**CELE_Y51F10.7 MD-2-related lipid-recognition domain-containing protein in Caenorhabditis elegans [Q8TA47]**

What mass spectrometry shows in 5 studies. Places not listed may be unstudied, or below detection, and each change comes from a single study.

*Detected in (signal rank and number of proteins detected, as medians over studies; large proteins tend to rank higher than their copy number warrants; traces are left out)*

* whole body — no. 1400 of 5100 (3 studies, 1100 to 2900)
* L4 larva — no. 970 of 1700 (1 study)
* whole animal — no. 2500 of 6000 (1 study)

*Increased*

* day 5 vs day 1 of adulthood, wild type [whole adult C. elegans worms]: 2x (n=4)

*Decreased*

* ncl-1 RNAi vs control RNAi at adult day 12 [whole adult Caenorhabditis elegans worms fed E. coli HT115]: 1.6x (n=5)
* adult day 12 vs adult day 2, both control RNAi [whole adult Caenorhabditis elegans worms fed E. coli HT115]: 4.7x (n=5)